# Bos taurus LRRC41 – Leucine-rich repeat-containing protein 41 [Q29RR1]

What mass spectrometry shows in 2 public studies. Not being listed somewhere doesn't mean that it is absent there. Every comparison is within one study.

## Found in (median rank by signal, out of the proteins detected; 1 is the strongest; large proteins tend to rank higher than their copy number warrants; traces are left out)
* MDBK cells | no. 2200 of 3100 (1 study)
* MDBK cells (Bos taurus with Caprine alphaherpesvirus 1) | no. 2200 of 3100 (1 study)
* granulosa cells | no. 2600 of 4100 (1 study)